== Zea mays LOC100282128 Short chain alcohol dehydrogenase1 ==

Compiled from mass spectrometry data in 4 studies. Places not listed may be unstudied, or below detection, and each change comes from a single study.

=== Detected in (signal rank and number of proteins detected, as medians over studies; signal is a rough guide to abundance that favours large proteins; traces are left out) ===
- root (Zea mays with Herbaspirillum seropedicae); no. 440 of 1000 (1 study)
- root; no. 530 of 1200 (3 studies, 350 to 1200)
- leaf; no. 670 of 1400 (2 studies, 610 to 730)

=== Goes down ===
- PEG osmotic stress vs control in tolerant line — leaves of popcorn maize seedlings of the osmotic-tolerant inbred line 1824-2 — 2.1× (n=3)
- PEG osmotic stress vs control in sensitive line — leaves of popcorn maize seedlings of the osmotic-sensitive inbred line 1877-3 — 3.4× (n=3)